== Plasma metabolites of NZO/HILtJ mice during acute Plasmodium chabaudi infection (1 to 350 of 701) ==

NZO/HILtJ, the New Zealand Obese strain, develops polygenic obesity and insulin resistance. Female NZO mice were infected with Plasmodium chabaudi, a malaria parasite of rodents that lives in red blood cells. Plasma was collected across the days of acute infection and combined here.

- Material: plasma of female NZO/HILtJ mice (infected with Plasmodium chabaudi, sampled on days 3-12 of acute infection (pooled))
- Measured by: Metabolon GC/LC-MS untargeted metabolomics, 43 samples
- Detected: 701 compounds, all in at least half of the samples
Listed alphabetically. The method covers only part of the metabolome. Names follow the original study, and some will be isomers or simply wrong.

1,2,3-Benzenetriol sulfate; 1,5-Anhydroglucitol; 1-Carboxyethylisoleucine; 1-Carboxyethylleucine; 1-Carboxyethylphenylalanine; 1-Carboxyethyltyrosine; 1-Carboxyethylvaline; 1-Methyl-4-imidazoleacetic acid; 1-Methyl-5-imidazoleacetic acid; 1-Methyladenosine; 1-Methylhistamine; 1-Methylhistidine; 1-Methylinosine: seen in 37 of 43; 1-Methylnicotinamide: seen in 42 of 43; 1-Pyrroline-5-carboxylic acid: seen in 42 of 43; 1-Ribosylimidazoleacetic acid (tentative); 12,13-DiHOME.
12-HEPE; 12-HETE; 12-HHTrE: seen in 31 of 43; 13-HODE or 9-HODE; 14-HDoHE or 17-HDoHE; 16-Hydroxypalmitic acid; 18-Methylnonadecanoic acid: seen in 36 of 43; 2'-Deoxycytidine; 2'-Deoxyuridine; 2'-O-Methylcytidine; 2'-O-Methyluridine; 2,3-Dihydroxy-5-methylthio-4-pentenoic acid (tentative); 2,3-Dihydroxyisovaleric acid; 2,6-Dihydroxybenzoic acid; 2,8-Quinolinediol sulfate; 2-(4-Hydroxyphenyl)propionic acid; 2-Aminoadipic acid.
2-Aminoheptanoic acid: seen in 42 of 43; 2-Aminooctanoic acid: seen in 42 of 43; 2-Aminophenol sulfate; 2-Butenoylglycine; 2-Furoylglycine: seen in 27 of 43; 2-Hydroxy-3-methylvaleric acid; 2-Hydroxyadipic acid: seen in 42 of 43; 2-Hydroxybutyric acid or 2-Hydroxyisobutyric acid; 2-Hydroxydecanoic acid; 2-Hydroxyglutaric acid: seen in 42 of 43; 2-Hydroxyisocaproic acid; 2-Hydroxyisovaleric acid; 2-Hydroxylauric acid; 2-Hydroxyoctanoic acid; 2-Hydroxypalmitic acid; 2-Hydroxyphenylacetic acid: seen in 42 of 43; 2-Hydroxystearic acid: seen in 37 of 43.
2-Isopropylmalic acid; 2-Methylbutyrylglycine; 2-Oxindole-3-acetic acid; 2-Oxoadipic acid; 2-Oxoarginine (tentative); 2-Oxoglutaric acid; 2S,3R-Dihydroxybutyric acid; 3,4-Dihydroxybutyric acid; 3-(3-Hydroxyphenyl)propionic acid: seen in 42 of 43; 3-(3-Hydroxyphenyl)propionic acid sulfate; 3-(4-Hydroxyphenyl)lactic acid; 3-(4-Hydroxyphenyl)propionic acid; 3-Acetylphenol sulfate: seen in 42 of 43; 3-Amino-2-piperidone: seen in 32 of 43; 3-Hydroxy-2-ethylpropionic acid; 3-Hydroxy-3-methylglutaric acid; 3-Hydroxyadipic acid (tentative).
3-Hydroxybutyric acid: seen in 38 of 43; 3-Hydroxycinnamic acid sulfate: seen in 42 of 43; 3-Hydroxydecanoic acid; 3-Hydroxydodecanoic acid; 3-Hydroxyhexadecanoic acid: seen in 23 of 43; 3-Hydroxyhexanoic acid; 3-Hydroxyhexanoylcarnitine: seen in 27 of 43; 3-Hydroxyisobutyric acid; 3-Hydroxyisovaleric acid; 3-Hydroxyoctanoic acid; 3-Hydroxyoleic acid (tentative); 3-Hydroxypropylmercapturic acid; 3-Hydroxypyridine sulfate: seen in 37 of 43; 3-Hydroxysebacic acid; 3-Hydroxystearic acid: seen in 40 of 43; 3-Hydroxytetradecanoic acid; 3-Methoxytyrosine: seen in 40 of 43.
3-Methyl-2-oxobutanoic acid; 3-Methyl-2-oxopentanoic acid; 3-Methyladipic acid: seen in 25 of 43; 3-Methylcrotonylglycine; 3-Methylglutaconic acid; 3-Methylhistidine; 3-Phosphoglyceric acid; 3-Ureidoisobutyric acid; 3-Ureidopropionic acid; 4-Acetamidobutanoic acid; 4-Acetylphenol sulfate: seen in 38 of 43; 4-Ethylcatechol sulfate: seen in 30 of 43; 4-Guanidinobutanoic acid; 4-Hydroxybenzaldehyde: seen in 38 of 43; 4-Hydroxybutyric acid: seen in 41 of 43; 4-Hydroxycinnamic acid: seen in 42 of 43; 4-Hydroxycinnamic acid sulfate.
4-Hydroxyhippuric acid; 4-Hydroxyphenylacetic acid; 4-Hydroxyphenylacetic acid sulfate; 4-Hydroxyphenylpyruvic acid; 4-Methoxyphenol sulfate: seen in 38 of 43; 4-Methyl-2-oxopentanoic acid; 4-Methylcatechol sulfate; 4-Methylhexanoylglycine; 4-Pyridoxic acid; 4-Vinylphenol sulfate; 5'-Methylthioadenosine; 5,6-Dihydrouracil: seen in 42 of 43; 5,6-Dihydrouridine; 5-Hydroxyhexanoic acid; 5-Hydroxyindoleacetic acid; 5-Hydroxylysine; 5-Methyl-2'-deoxycytidine.
5-Methylcytidine; 5-Methyluridine; 6-Hydroxyindole sulfate; 6-Oxopiperidine-2-carboxylic acid: seen in 41 of 43; 7-Ketodeoxycholic acid; 7-Methylguanine; 7alpha-Hydroxy-3-oxo-4-cholestenoic acid; 9,10-DiHOME; Adenine; Adenosine: seen in 42 of 43; Adipic acid; ADMA or SDMA; ADP-ribose; Alanine; Allantoin; alpha-Ketoglutaramate (tentative); alpha-Tocopherol.
AMP; Anserine; Arabinose: seen in 41 of 43; Arabitol or Xylitol; Arabonic acid or Xylonic acid; Arachidonic acid; Arginine; Argininic acid (tentative): seen in 42 of 43; Asparagine; Aspartic acid; Azelaic acid: seen in 42 of 43; Benzoic acid; beta-Muricholic acid; beta-Sitosterol; Betaine; Bilirubin: seen in 36 of 43; Bilirubin (tentative).
Biliverdin; Biopterin; Butyrylglycine; C-Glycosyltryptophan; Caffeic acid sulfate; cAMP; Campesterol; CAR 10:0; CAR 10:1; CAR 12:0; CAR 12:1; CAR 14:0; CAR 14:1 (tentative); CAR 15:0 (tentative); CAR 16:0; CAR 16:0;OH; CAR 16:1 (tentative).
CAR 17:0 (tentative); CAR 18:0; CAR 18:1; CAR 18:1;DC (tentative); CAR 18:1;OH; CAR 18:2 (tentative); CAR 18:3 (tentative); CAR 20:0 (tentative): seen in 39 of 43; CAR 20:1 (tentative); CAR 20:2 (tentative); CAR 20:3 (tentative); CAR 20:4; CAR 22:0 (tentative); CAR 22:1 (tentative): seen in 35 of 43; CAR 22:6 (tentative): seen in 42 of 43; CAR 24:0 (tentative); CAR 24:1 (tentative).
CAR 2:0; CAR 3:0; CAR 3:0;DC: seen in 39 of 43; CAR 4:0; CAR 4:0;OH; CAR 5:0; CAR 5:0;DC; CAR 6:0; CAR 6:0;DC; CAR 6:0;OH; CAR 8:0; CAR 8:0;DC; Carboxyethyl-GABA; Carnitine; Carnosine; Carotene diol; Catechol sulfate.
Cer 17:1;O2/16:0 (tentative); Cer 18:0;O2/16:0; Cer 18:1;O2/16:0; Cer 18:1;O2/17:0 (tentative): seen in 40 of 43; Cer 18:1;O2/18:0 (tentative); Cer 18:1;O2/24:2 (tentative); Cer 18:2;O2/22:0 (tentative); Cer 38:1;O2 (tentative); Cer 40:2;O2 (tentative); Cholest-4-en-3-one; Cholesterol; Cholic acid; Choline; Citric acid; Citrulline; CMPF (tentative); Corticosterone.
Creatine; Creatinine; Cystathionine; Cysteine; Cysteine-glutathione disulfide; Cysteinylglycine disulfide (tentative): seen in 22 of 43; Cystine: seen in 42 of 43; Cytidine; Cytosine; Daidzein; Daidzein 7-O-glucuronide: seen in 42 of 43; Daidzein sulfate; Deoxycarnitine; Deoxycholic acid; DG 14:0_18:1 or DG 16:0_16:1 (tentative): seen in 41 of 43; DG 16:0_18:1 (tentative); DG 16:0_18:2 (tentative).
DG 16:0_18:3 (tentative); DG 16:0_20:4 (tentative); DG 16:1_18:2 (tentative); DG 16:1_18:2 or DG 16:0_18:3 (tentative); DG 16:1_20:4 (tentative): seen in 42 of 43; DG 18:0/20:4 (tentative); DG 18:0_18:2 (tentative): seen in 25 of 43; DG 18:1_18:1 (tentative); DG 18:1_18:2; DG 18:1_20:4 (tentative); DG 18:2_18:2 (tentative); DG 18:2_18:3 (tentative); DG 18:2_20:4 (tentative); DG 18:2_22:6 (tentative); DHA; Dihydrobiopterin; Dihydrocaffeic acid sulfate.
Dihydroferulic acid: seen in 40 of 43; Dihydroferulic acid sulfate: seen in 42 of 43; Dihydroorotic acid; Dihydrothymine; Dimethyl sulfone: seen in 41 of 43; Dimethylglycine; Docosanedioic acid; Dodecanedioic acid; Dopamine 3-O-sulfate: seen in 40 of 43; Ectoine: seen in 38 of 43; Eicosanedioic acid; EPA; Equol glucuronide; Equol sulfate; Ergothioneine; Erythritol: seen in 34 of 43; Erythronic acid (tentative).
Ethyl glucuronide: seen in 34 of 43; Ethylmalonic acid; FA 10:0; FA 10:1 (tentative); FA 11:1; FA 12:0; FA 12:2 (tentative); FA 14:1; FA 14:2 (tentative); FA 16:1;DC (tentative); FA 16:2; FA 17:0; FA 17:1; FA 18:3; FA 19:0; FA 19:1; FA 20:0.
FA 20:1; FA 20:2; FA 20:3; FA 22:1; FA 22:2; FA 22:3: seen in 28 of 43; FA 22:3 (tentative): seen in 31 of 43; FA 22:4; FA 22:5; FA 24:6; FA 6:0; FA 7:1;DC (tentative): seen in 38 of 43; FA 8:0; FAD; Ferulic acid: seen in 42 of 43; Ferulic acid 4-sulfate; Formiminoglutamic acid.
Fructose; Fumaric acid; Galactonic acid; gamma-Glutamylalanine: seen in 39 of 43; gamma-Glutamylcitrulline (tentative); gamma-Glutamylglutamic acid; gamma-Glutamylglutamine; gamma-Glutamylglycine; gamma-Glutamylhistidine; gamma-Glutamylisoleucine (tentative); gamma-Glutamylleucine; gamma-Glutamyllysine; gamma-Glutamylmethionine; gamma-Glutamylphenylalanine; gamma-Glutamylthreonine; gamma-Glutamyltryptophan; gamma-Glutamyltyrosine.
gamma-Glutamylvaline; gamma-Tocopherol or beta-Tocopherol; Genistein: seen in 42 of 43; Genistein glucuronide (tentative); Genistein sulfate (tentative); Gentisic acid: seen in 42 of 43; Gluconic acid; Glucose; Glucuronic acid; Glutamic acid; Glutamine; Glutaric acid; Glutathione disulfide; Glyceric acid; Glycerol; Glycerol 3-phosphate; Glycerophosphocholine.
Glycerophosphoethanolamine; Glycerophosphoglycerol; Glycine; Glycitein sulfate; Glycolic acid: seen in 39 of 43; Guaiacol sulfate: seen in 42 of 43; Guanidoacetic acid; Guanosine: seen in 40 of 43; Gulonic acid (tentative); Heme.

The list includes energy-metabolism markers such as glucose and 3-hydroxybutyric acid, and the chow-derived advanced glycation product pyrraline. Heme and itaconic acid are detected, consistent with hemolysis and immune activation. Because several days of infection are pooled, the list spans early and peak disease.